# Citrobacter rodentium lpp Major outer membrane lipoprotein Lpp [D2TGX3]

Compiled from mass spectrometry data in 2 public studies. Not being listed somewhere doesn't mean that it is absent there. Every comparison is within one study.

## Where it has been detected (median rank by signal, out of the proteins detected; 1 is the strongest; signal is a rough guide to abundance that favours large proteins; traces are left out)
colon epithelium (Mus musculus with Citrobacter rodentium) [rank 2100 of 6300 (1 study)]

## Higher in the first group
wild-type C. rodentium-attached cells (6 dpi) vs uninfected, in EpCAM+ colonic epithelial cells sorted from distal colon of C57BL/6 mice: 27x (n=3)
CRM12 C. rodentium-attached cells (6 dpi) vs uninfected, in EpCAM+ colonic epithelial cells sorted from distal colon of C57BL/6 mice: 8.7x (n=3)
C. rodentium-attached vs non-attached cells, wild-type infection at 6 dpi, in EpCAM+ colonic epithelial cells sorted from distal colon of C57BL/6 mice: 11x (n=3)
C. rodentium-attached vs non-attached cells, CRM12 infection at 6 dpi, in EpCAM+ colonic epithelial cells sorted from distal colon of C57BL/6 mice: 6.9x (n=3)